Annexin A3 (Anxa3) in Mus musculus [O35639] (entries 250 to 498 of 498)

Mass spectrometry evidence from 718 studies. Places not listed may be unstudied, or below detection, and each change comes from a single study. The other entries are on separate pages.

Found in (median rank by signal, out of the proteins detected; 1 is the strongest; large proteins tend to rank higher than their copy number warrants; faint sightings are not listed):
- hippocampal slice culture  no. 1200 of 1700 (1 study)
- hepatocytes  no. 2300 of 6600 (3 studies, 370 to 3700)
- brainstem  no. 2000 of 5000 (2 studies, 1800 to 2200)
- cardiac endothelial cells  no. 1300 of 2100 (1 study)
- kidney tubules  no. 2200 of 6100 (2 studies, 2200 to 2300)
- back skin  no. 1700 of 3600 (1 study)
- cortical neurons  no. 2400 of 6900 (3 studies, 1900 to 2900)
- triceps brachii muscle  no. 1300 of 2000 (1 study)
- striatum  no. 2300 of 5700 (7 studies, 970 to 2700)
- embryonic stem cells  no. 2300 of 5600 (9 studies, middle half 1500 to 3300)
- dentate gyrus  no. 1900 of 3800 (2 studies, 1100 to 2800)
- frontal cortex  no. 2300 of 5400 (2 studies, 2100 to 2600)
- hippocampal graft (Homo sapiens with Mus musculus)  no. 2800 of 7600 (1 study)
- mammary xenograft tumor (Homo sapiens with Mus musculus)  no. 2900 of 8100 (1 study)
- neocortex  no. 2300 of 5100 (1 study)
- CGR8 cells  no. 2500 of 6000 (1 study)
- pancreatic epithelial cells  no. 2400 of 5400 (1 study)
- corpus callosum  no. 2400 of 5100 (2 studies, 2100 to 2700)
- olfactory bulb  no. 2100 of 3600 (3 studies, 1500 to 2400)
- retina  no. 2600 of 5400 (6 studies, 2200 to 3500)
- cultured hippocampal neurons  no. 2400 of 4400 (1 study)
- forebrain excitatory neurons  no. 2600 of 4700 (1 study)
- head  no. 3000 of 5800 (1 study)
- ventral tegmental area  no. 2200 of 3200 (1 study)
- CD4+ T cells  no. 3100 of 6000 (2 studies, 2400 to 3800)
- CD8+ T cells  no. 3600 of 7400 (4 studies, 220 to 5200)
- spermatogonia  no. 3700 of 7300 (1 study)
- spinal cord neural stem cells  no. 3400 of 5400 (1 study)
- cytotoxic T cells  no. 4000 of 6800 (2 studies, 3900 to 4000)
- neural retina  no. 3900 of 6200 (2 studies, 3300 to 4600)
- mini-oocytes  no. 4200 of 6000 (1 study)

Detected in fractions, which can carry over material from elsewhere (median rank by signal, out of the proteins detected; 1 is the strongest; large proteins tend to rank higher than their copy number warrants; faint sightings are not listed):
- brain microvessels, microvascular fragments  no. 16 of 9100 (1 study)
- lung, extracellular vesicles  no. 14 of 2600 (1 study)
- small intestinal epithelial cells, cytosol  no. 27 of 4900 (1 study)
- bone marrow-derived macrophages, phagosomes  no. 35 of 2100 (1 study)
- pancreatic cancer cells, culture medium  no. 45 of 2800 (1 study)
- bone marrow neutrophils, neutrophil extracellular traps  no. 61 of 4600 (1 study)
- astrocytes, culture medium  no. 61 of 3400 (1 study)
- iKras PDAC cells, OOPS organic phase  no. 54 of 2600 (1 study)
- bone marrow neutrophils, neutrophil extracellular traps (Mus musculus with SFTS virus)  no. 70 of 4200 (1 study)
- MH-S cells, extracellular vesicles  no. 81 of 4300 (1 study)
- lung, soluble fraction  no. 56 of 1900 (1 study)
- embryonic fibroblasts, cytoplasm  no. 61 of 2000 (1 study)
- hepatic stellate cells, cytosol  no. 79 of 3100 (1 study)
- 4T1 cells, small extracellular vesicles  no. 84 of 3300 (2 studies, 36 to 130)
- 4T1 cells, extracellular vesicles  no. 51 of 1100 (1 study)
- 4T1 cells, big extracellular vesicles  no. 41 of 620 (1 study)
- lung, insoluble fraction  no. 73 of 2000 (1 study)
- brain endothelial cells, extracellular vesicles  no. 120 of 4900 (1 study)
- dermal microvascular endothelial cells, extracellular vesicles  no. 100 of 3300 (1 study)
- iKras PDAC cells, RNA-bound proteins (OOPS interface)  no. 94 of 2200 (1 study)
- C2C12 cells, cytoplasm  no. 180 of 6900 (1 study)
- bone marrow-derived macrophages, culture medium  no. 75 of 1200 (1 study)
- HCA1 hepatocellular carcinoma cells, extracellular vesicles  no. 55 of 560 (1 study)
- gonadal white adipocytes, culture medium  no. 200 of 6900 (1 study)
- adipocytes, extracellular vesicles  no. 100 of 1800 (1 study)
- 4T1 cells, microvesicles  no. 54 of 460 (1 study)
- primary myoblasts, cytoplasm  no. 160 of 3800 (1 study)
- bone marrow-derived macrophages, extracellular vesicles  no. 80 of 830 (1 study)
- bone marrow, cytoplasm  no. 270 of 7300 (1 study)
- lung, nuclear extract  no. 280 of 7400 (1 study)
- MC3T3-E1 cells, matrix vesicles  no. 150 of 1600 (1 study)
- placenta, extracellular vesicles  no. 130 of 1200 (1 study)
- spleen macrophages, culture medium  no. 77 of 280 (1 study)
- pancreas, soluble fraction  no. 290 of 4000 (1 study)
- embryonic fibroblasts, chromatin gradient fraction 2  no. 200 of 1900 (1 study)
- embryonic fibroblasts, membranes  no. 290 of 3700 (1 study)
- skeletal muscle, soluble fraction  no. 280 of 3100 (1 study)
- embryonic fibroblasts, chromatin gradient fraction 4  no. 230 of 1900 (1 study)
- embryonic fibroblasts, culture medium  no. 260 of 2300 (2 studies, 210 to 310)
- brain endothelial cells, culture medium  no. 240 of 2000 (1 study)
- Renca cells, extracellular vesicles  no. 160 of 840 (1 study)
- 8661 pancreatic cancer cells, culture medium  no. 290 of 2600 (1 study)
- small intestinal epithelial cells, membranes  no. 460 of 6400 (1 study)
- skeletal muscle, cytosol  no. 220 of 1500 (1 study)
- bone marrow-derived dendritic cells, phagosomes  no. 300 of 2300 (1 study)
- SCLC cells, extracellular vesicles  no. 320 of 2300 (1 study)
- brain, extracellular vesicles  no. 410 of 3700 (1 study)
- lung, integral membranes  no. 320 of 2200 (1 study)
- embryonic fibroblasts, chromatin gradient fraction 3  no. 220 of 990 (1 study)
- K7M2 cells, extracellular vesicles  no. 200 of 700 (1 study)
- heart left ventricle, soluble fraction  no. 600 of 5500 (1 study)
- 3T3-J2 fibroblasts, culture medium  no. 270 of 1100 (1 study)
- TKE2 cells, extracellular vesicles  no. 290 of 1200 (1 study)
- gastrocnemius muscle, soluble fraction  no. 620 of 4300 (1 study)
- cultured cancer cell lines, extracellular vesicles  no. 350 of 1400 (1 study)
- heart, membranes  no. 700 of 4900 (1 study)
- bone marrow, membranes  no. 970 of 8500 (1 study)
- hepatic stellate cells, membranes  no. 650 of 3900 (1 study)
- 9091 pancreatic cancer cells, culture medium  no. 560 of 2700 (1 study)
- stem cells, chromatin  no. 760 of 4600 (1 study)
- kidney, extracted fraction  no. 560 of 2300 (1 study)
- reprogrammed hepatocytes, culture medium  no. 500 of 1700 (1 study)
- dental epithelium, nucleus  no. 580 of 2000 (1 study)
- cerebral cortex, cytosol  no. 1300 of 8200 (1 study)
- spinal cord, insoluble fraction  no. 980 of 3800 (1 study)
- embryonic stem cells, cytosol  no. 960 of 3300 (1 study)
- liver, cytoplasm  no. 1400 of 6600 (1 study)
- embryonic stem cells, chromatin  no. 1600 of 7900 (1 study)
- hippocampus, cytosol  no. 1600 of 7800 (1 study)
- striatum, synaptosomes  no. 1700 of 7800 (1 study)
- hippocampus, synaptosomes  no. 2100 of 8100 (1 study)
- cerebral cortex, synaptosomes  no. 2200 of 8100 (1 study)
- cerebral cortex, synaptoneurosomes  no. 2400 of 8600 (1 study)

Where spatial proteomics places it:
- cytoplasm  liver

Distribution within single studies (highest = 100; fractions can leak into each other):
- glomerular endothelial cells 100, podocytes 91, mesangial cells 13
- kidney 100, brain 60, liver 56
- lung 100, spleen 1, kidney 1, thymus 1
- tendon 100, muscle-tendon junction 38, skeletal muscle 27
- microglia 100, cultured microglia 66, BV-2 cells 20
- kidney 100, brain 61, liver 57
- lung 100, bone marrow 59, subcutaneous white adipose tissue 45, stomach 30, down to brain 4
- sciatic nerve 100, dorsal root ganglion 19, paw skin 11, dorsal spinal cord 8
- fractions of neural stem cells: cytosol 100, whole 58, nucleus 29
- fractions of 4T1 cells: 2800 g pellet 100, large extracellular vesicles 61, motile vesicles 56, small extracellular vesicles 38, down to blebbisomes 26

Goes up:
- Lactobacillus reuteri lysate vs untreated, day 8 of differentiation — 3T3-L1 adipocytes differentiated in culture — 1.5-fold (n=4)
- high-fat diet vs normal chow diet — interscapular brown adipose tissue of mice — 1.6-fold (n=4)
- neonatal vs normal-hearing adult — cochleae of male BALB/c mice vs cochleae of adult male BALB/c mice — 2.2-fold (n=3)
- lysolecithin lesion at 7 dpi vs no injection — corpus callosum of mice — 5-fold (n=4)
- lysolecithin lesion at 14 dpi vs no injection — corpus callosum of mice — 6.1-fold (n=5)
- Usp30 knockout vs wild type, IL-2 maintained — in vitro activated cytotoxic T lymphocytes from mouse, maintained in IL-2 — 3.8-fold (n=4)
- Usp30 knockout vs wild type, both restimulated with anti-CD3 for 4.5 h — in vitro activated cytotoxic T lymphocytes from mouse, maintained in IL-2 — 3.4-fold (n=4)
- Usp30 knockout vs wild type, both restimulated with anti-CD3 for 4.5 h plus cycloheximide — in vitro activated cytotoxic T lymphocytes from mouse, maintained in IL-2 — 3.4-fold (n=4)
- Yamanaka factor induction (i4F-NES) vs control — cortex of E15.5 mouse embryos — 1.9-fold (n=4)
- 24 h of epiblast-like cell induction vs untreated — mouse embryonic stem cells (E14TG2a) differentiated towards epiblast-like cells — 6.8-fold (n=4)
- serum/LIF steady state vs 2iL ground state — mouse E14Tg2a embryonic stem cells — quantified only in SL steady state (n=3)
- epiblast-like stem cells (72 h) vs 2iL ground state — mouse E14Tg2a embryonic stem cells — quantified only in EpiLSC (n=3)
- 2iL to serum/LIF for 1 day vs 2iL — mouse E14Tg2a embryonic stem cells — quantified only in SL day 1 (n=3)
- 2iL to serum/LIF for 7 days vs 2iL — mouse E14Tg2a embryonic stem cells — quantified only in SL day 7 (n=3)
- Lsd1 knockout vs wild type — mouse CCE embryonic stem cells — 1.9-fold (n=4)
- epiblast-like cells (48 h differentiation) vs naive embryonic stem cells, both wild type — epiblast-like cells differentiated for 48 h from mouse J1 embryonic stem cells vs naive mouse J1 embryonic stem cells cultured in 2i/LIF — 2.4-fold (n=3)
- 8 weeks high-fat diet vs 8 weeks regular chow — epididymal visceral white adipose tissue of mice — 1.8-fold (n=5)
- 4 weeks high-fat diet then 4 weeks chow vs 8 weeks regular chow — epididymal visceral white adipose tissue of mice — 1.8-fold (n=5)
- Ctu1 knockout vs control, both DMSO — mouse EPP2 pancreatic cancer cells with doxycycline-induced Cas9 — 1.6-fold (n=5)
- Elp3 knockout vs control, both DMSO — mouse EPP2 pancreatic cancer cells with doxycycline-induced Cas9 — 1.7-fold (n=5)
- 50 nM rapamycin (40 h) vs DMSO in control cells — mouse EPP2 pancreatic cancer cells with doxycycline-induced Cas9 — 1.6-fold (n=5)
- Ctu1 knockout vs control, both with 50 nM rapamycin — mouse EPP2 pancreatic cancer cells with doxycycline-induced Cas9 — 1.8-fold (n=5); this study has 3 more such comparisons
- Bud23 knockout (Mck-Cre) vs Cre-negative littermate control — hearts of 26-day-old Bud23 fl/fl mice — 1.9-fold (n=3)
- heterozygous Chchd10 mutant knock-in vs wild type — heart tissue of mice — 1.5-fold (n=4)
- AAV wild-type Rbm20 vs PBS, in wild-type mice — hearts of mice — 1.5-fold (n=4)
- Tg-SwDI vs wild type, both placebo treated — hippocampus of female mice — 1.6-fold (n=4)
- day 4 neutrophils vs day 0 progenitors, control cells — neutrophils differentiated from mouse Hoxb8 cells for 4 days vs mouse Hoxb8 cell-derived progenitors, before differentiation — 6.1-fold (n=3)
- Stard7 intestinal epithelial knockout vs Stard7 floxed control, in Apc+/Min mice — intestinal crypts from 100-day-old Apc+/Min mice — 2.3-fold (n=5)
- 4-OHT-induced Cdk8 deletion (Cdk8/19 knockout) vs ethanol vehicle — small intestinal organoids from VillinCreER T2 Cdk8 flox/flox Cdk19 knockout mice — 1.9-fold (n=3)
- unilateral ureteral obstruction vs sham operation — kidney of adult mice — 25-fold (n=5)
- ischemia-reperfusion injury vs sham, both on control diet — kidney of male mice — 1.7-fold (n=3)
- liver-specific Uox knockout vs control — kidney of mice with hepatocyte-specific Uox deletion and control mice — 1.6-fold (n=6)
- ethanol vs untreated, in wild-type cells — mouse kidney medullary (KM) cells — 1.9-fold (n=3)
- ethanol vs untreated, in Bbs4 knockout cells — mouse kidney medullary (KM) cells — 1.9-fold (n=3)
- CCl4 vs olive oil control — liver of male C57BL/6 mice — 1.7-fold (n=3)
- hepatocyte Tsc1 knockout with RagA GTP vs wild type — livers of adult female mice after 24 h fasting — 1.5-fold (n=4)
- advanced NASH (fibrotic) vs normal — liver of mice — 2.5-fold (n=8)
- high-fat diet vs regular chow diet, 3 months — liver of Ldlr-deficient mice — 2-fold (n=6)
- high-fat diet vs regular chow diet, 6 months — liver of Ldlr-deficient mice — 2.5-fold (n=6)
- old (19-21 months) vs young adult (3-4 months) — liver of mice — 2.5-fold (n=5)
- hepatocyte-specific Atg7 knockout vs control — cytoplasmic fraction of livers from 3-month-old C57BL/6 mice — 3.2-fold
- hepatocyte Atg7 knockout with p62 S351A vs control — cytoplasmic fraction of livers from 3-month-old C57BL/6 mice — 3-fold
- fast food-mimicking diet vs low-fat diet, both at 22 °C for 24 weeks — liver of adult male mice — 2.4-fold (n=6)
- monocytic MDSC vs TAM — purified monocytic myeloid-derived suppressor cells differentiated ex vivo from bone marrow of C57BL/6 mice vs ex vivo differentiated bone marrow-derived myeloid cells of C57BL/6 mice cultured in B16F0-MCSF conditioned medium — 2.7-fold (n=3)
- valinomycin vs vehicle — mouse NIH-3T3 fibroblasts — 2.1-fold (n=3)
- cycloheximide vs control — mouse NIH/3T3 fibroblasts — 1.6-fold (n=4)
- cerulein-induced acute pancreatitis vs sham — pancreas of mice — 1.9-fold (n=6)
- beta-cell Vps41 knockout vs floxed control — pancreatic islets of female mice — 1.6-fold (n=3)
- ERK inhibitor (24 h) vs DMSO — primary myoblasts isolated from mouse gastrocnemius muscle and expanded in culture — 1.8-fold (n=3)
- treated vs untreated — proximal colon of mice — 1.5-fold (n=8)
- Mycobacterium abscessus infection vs uninfected — microvesicles isolated from culture medium of mouse RAW 264.7 macrophages — 1.6-fold (n=3)
- Pkp2 conditional knockout vs control — right ventricle of mice — 1.4-fold (n=5)
- 14-week-old vs 4-week-old females — sciatic nerve of C57BL/6J mice — 1.7-fold (n=3)
- old vs young — back skin of mice — 1.5-fold (n=4)
- skin incision vs sham — skin of mice — 3.1-fold (n=3)
- early diplotene vs late pachytene spermatocytes — sorted male germ cells from mouse testis — quantified only in Early diplotene (n=3)
- corneal abrasion (18 h) vs basal, in Pax6+/+ mice — tears of adult female mice — 1.7-fold (n=5)
- corneal abrasion (18 h) vs basal, in Pax6+/- mutant mice — tears of adult male mice — 2.2-fold (n=5)
- Pax6+/- mutant vs Pax6+/+ control, basal tears — tears of adult female mice — 4.3-fold (n=5)
- human aromatase overexpression (AROM+) vs wild type — testis of 11-month-old male mice — 3.8-fold (n=3)
- Mov10l1 conditional knockout vs littermate control — testes of adult mice — 1.7-fold (n=5)

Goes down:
- obese vs lean mice, ultracentrifugation-isolated AdEVs — adipocyte-derived extracellular vesicles from epididymal white adipose tissue of male C57BL/6J mice, isolated by ultracentrifugation — 1.7-fold (n=4)
- GATA-2 -77 enhancer mutant vs wild type — FACS-sorted blood progenitor cells from mice — 1.5-fold (n=3)
- Compound 27 Elovl1 inhibitor (7 days) vs vehicle — membrane fraction of bone marrow cells from INR leukemic mice co-cultured with bone marrow endothelial cells — 1.9-fold (n=3)
- LPS (48 h) vs unchallenged, wild type mice — bronchoalveolar lavage fluid of mice — 1.7-fold
- LPS (48 h) vs unchallenged, mannose receptor knockout mice — bronchoalveolar lavage fluid of mice — 1.7-fold
- Zbed6 knockout vs wild type — C2C12 mouse myoblast cells — 1.9-fold
- wild-type C. rodentium-attached cells (6 dpi) vs uninfected — EpCAM+ colonic epithelial cells sorted from distal colon of C57BL/6 mice — 2-fold (n=3)
- CRM12 C. rodentium-attached cells (6 dpi) vs uninfected — EpCAM+ colonic epithelial cells sorted from distal colon of C57BL/6 mice — 2.1-fold (n=3)
- glutamate (240 min) vs untreated — cultured primary cortical neurons from mouse embryos (DIV7) — 2-fold (n=3)
- ZNG1 mutant vs wild type, both with Beng50 — cultured mouse cells with mutant ZNG1 vs cultured mouse cells with wild-type ZNG1 — 1.5-fold (n=4)
- CYLD-deficient vs wild-type, day 3 of reprogramming — mouse embryonic fibroblasts and early iPSC colonies during reprogramming with Yamanaka factors — 1.7-fold (n=3)
- CYLD-deficient vs wild-type, day 4 of reprogramming — mouse embryonic fibroblasts and early iPSC colonies during reprogramming with Yamanaka factors — 2.2-fold (n=3)
- day 3 vs day 0 of reprogramming, CYLD-deficient — mouse embryonic fibroblasts and early iPSC colonies during reprogramming with Yamanaka factors — 1.5-fold (n=3)
- Lonp1 siRNA knockdown (48 h) vs non-targeting siRNA — immortalized mouse embryonic fibroblasts — 1.6-fold (n=3)
- 2i + LIF medium vs serum + LIF medium — 46C mouse embryonic stem cells — 2.7-fold (n=2)
- wild-type LSD1 rescue vs Lsd1 knockout — mouse CCE embryonic stem cells — 2.1-fold (n=4)
- catalytic-mutant LSD1 (A540E/K662A) rescue vs Lsd1 knockout — mouse CCE embryonic stem cells — 2.5-fold (n=4)
- 48 h vs 0 h — mouse embryonic stem cell-derived gastruloids — 2.3-fold (n=3)
- 72 h vs 0 h — mouse embryonic stem cell-derived gastruloids — 5.8-fold (n=3)
- LPS (6 h) vs untreated — immortalized mouse macrophages (wild type) — 1.6-fold (n=3)
- LPS (24 h) vs untreated — immortalized mouse macrophages (wild type) — 1.8-fold (n=3)
- LPS (6 h) vs untreated, in MARCKS knockout cells — immortalized mouse macrophages with CRISPR MARCKS knockout — 1.6-fold (n=3)
- LPS (24 h) vs untreated, in MARCKS knockout cells — immortalized mouse macrophages with CRISPR MARCKS knockout — 1.9-fold (n=3)
- wild-type Citrobacter rodentium infection vs uninfected — intestinal epithelial cells isolated from the colon of mice — 2.6-fold (n=2)
- differentiated enterocyte-like state (Wnt inhibition with IWP-2) vs crypt-like state (Wnt stimulation with CHIR99021) — mini-gut organoids grown from mouse Lgr5+ intestinal stem cells in Matrigel — 1.7-fold (n=3)
- differentiated (Wnt inhibition, IWP-2) vs crypt-like (Wnt stimulation, CHIR99021) — mini-gut organoids grown in Matrigel from mouse Lgr5+ intestinal stem cells — 1.7-fold (n=3)
- AML1-ETO-driven vs MLL-AF9-driven leukemia — leukemia stem cell-enriched GFP+Kit+ bone marrow cells from mice transplanted with LSK cells transduced with an oncogene — 2.6-fold (n=4)
- SEKI melanoma xenograft cachexia vs tumour-free controls, males — liver of BALB/c nude mice — 1.8-fold (n=2)
- NPLC0393 vs no NPLC0393, both with CCl4 — liver of male C57BL/6 mice — 1.6-fold (n=3)
- lanifibranor (30 mg/kg, 21 days) vs vehicle — liver of female Lal-/- (lysosomal acid lipase-deficient) mice — 1.6-fold (n=4)
- 32 °C vs 37 °C, both in 350 mOsm/l medium — quiescent primary lung fibroblasts from mice, grown to confluence in culture — 1.3-fold (n=2)
- IgE and IL-33 vs untreated — cultured primary mouse mast cells — 1.7-fold (n=4)
- IgE, IL-4 and IL-33 vs untreated — cultured primary mouse mast cells — 2.2-fold (n=4)
- day 21 vs day 7 of osteogenic differentiation — matrix vesicles isolated from extracellular matrix of MC3T3-E1 mouse osteoblast cultures — 1.8-fold (n=3)
- Mettl9 knockout vs wild type — neural stem cells differentiated in culture from mouse E14 embryonic stem cells — 2.6-fold (n=3)
- round spermatids vs late diplotene spermatocytes — sorted male germ cells from mouse testis — 9.2-fold (n=3)
- IRE1 knockout vs wild type — murine T cells — 2.1-fold (n=3)

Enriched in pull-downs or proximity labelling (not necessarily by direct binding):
- ATG7(1) pull-down vs empty vector pull-down — anti-FLAG pull-downs from Atg7 knockout mouse embryonic fibroblasts — 2.1-fold (n=3)
- EGFP-Fis1 pull-down vs EGFP-OMP25 pull-down — anti-GFP pull-downs from mouse fibroblasts expressing EGFP-tagged bait — quantified only in Fis1 bait (n=3)
- HRP-coated E. coli phagosome labeling vs unlabeled E. coli control — phagosome lumen proximity-labeling pull-downs from immortalized mouse bone marrow-derived macrophages — quantified only in HRP E. coli (n=3)

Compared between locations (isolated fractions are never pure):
- MoVes vs small EVs — extracellular vesicles from mouse 4T1 breast cancer cells — 1.6-fold higher (n=3)
- abscess interface vs cortex, 10 days post infection — Mus musculus — 13-fold higher (n=2)
- MDVs vs parental mitochondria, PINK1 wild-type — Mus musculus brain — 11-fold higher (n=3)
- MDVs vs parental mitochondria, PINK1 knockout — Mus musculus brain — 7.8-fold higher (n=3)
- brain capillary fraction vs whole brain lysate — Mus musculus — 6.4-fold higher (n=4)
- isolated brain endothelial cells vs full brain tissue — Mus musculus — 15-fold higher (n=4)
- GFP-positive interneurons vs GFP-negative cells, both from sham mice — Mus musculus — 18-fold lower (n=6)
- GFP-positive interneurons vs GFP-negative cells, both sham — Mus musculus — 25-fold lower (n=6)
- distal vs proximal colon epithelium — Mus musculus — 3.6-fold higher (n=4)
- dorsal spinal cord vs dorsal root ganglia — Mus musculus — 2.4-fold lower (n=6)
- heart vs skeletal muscle — Mus musculus — 2-fold higher (n=4)
- kidney vs brain — Mus musculus — 1.6-fold higher (n=2)
- kidney vs liver, ZT4 — Mus musculus nuclear extract — 4.5-fold higher (n=3)
- kidney vs liver, ZT7 — Mus musculus nuclear extract — 9.3-fold higher (n=3)
- kidney vs liver, ZT10 — Mus musculus nuclear extract — 2.2-fold higher (n=3)
- abscess vs cortex, 4 days post infection — Mus musculus — 4.6-fold higher (n=3)
- abscess vs cortex, 10 days post infection — Mus musculus — 11-fold higher (n=2)
- lung vs kidney — Mus musculus — 1500-fold higher (n=3)
- lung vs liver, ZT7 — Mus musculus nuclear extract — 150-fold higher (n=3)
- lung vs liver, ZT10 — Mus musculus nuclear extract — 43-fold higher (n=3)
- mesangial cells vs endothelial cells — Mus musculus — 7.5-fold lower (n=5)
- nucleus vs whole cell input — mouse neural stem cells — 1.9-fold lower (n=4)
- nucleus vs cytosol — mouse neural stem cells — 3.4-fold lower (n=4)
- sorted mast cells vs total peritoneal exudate cells — Mus musculus — 4.2-fold lower (n=6)
- pDC vs cDC2 — Mus musculus — 3.1-fold lower (n=4)
- epithelial cell-enriched fraction vs whole jejunum tissue — Mus musculus — 2.5-fold lower (n=9)
- tendon vs central muscle — soleus muscle of mice, dissected into parts — 3.1-fold higher (n=4)
- tendon vs muscle-tendon junction — soleus muscle of mice, dissected into parts — 2.4-fold higher (n=4)
- thymus vs spleen — Mus musculus — 78-fold lower (n=3)

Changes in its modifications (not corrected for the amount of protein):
- S146 phosphorylation (O35639): 32 °C vs 37 °C, both in 350 mOsm/l medium — quiescent primary lung fibroblasts from mice, grown to confluence in culture — 1.5-fold lower (n=2)
- S19 phosphorylation (O35639): HBSS starvation (1 h) vs fed DMEM, in ULK1-re-expressing cells — ULK1/ULK2 double knockout mouse embryonic fibroblasts — 1.8-fold higher (n=5)
- S19 phosphorylation (O35639): Fgfr2 lacking exon 18 overexpression vs GFP — mouse NMuMG mammary epithelial cells stably expressing the indicated construct — 1.8-fold lower (n=4)